## Danio rerio ptges3b (Prostaglandin E synthase 3)

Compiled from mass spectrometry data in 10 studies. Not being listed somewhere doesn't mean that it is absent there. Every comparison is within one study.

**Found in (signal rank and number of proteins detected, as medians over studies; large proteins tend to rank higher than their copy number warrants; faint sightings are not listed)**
• PAC2 cells  no. 450 of 6400 (1 study)
• larval trunk  no. 580 of 5700 (1 study)
• endothelial cells  no. 430 of 2000 (1 study)
• sperm  no. 1100 of 4700 (1 study)
• testis  no. 540 of 1100 (1 study)
• eye  no. 950 of 2700 (1 study)
• larva  no. 1800 of 3700 (2 studies, 740 to 2900)
• ventricle  no. 3000 of 5000 (1 study)
• atrium  no. 3200 of 5300 (1 study)
• liver  no. 3400 of 5200 (1 study)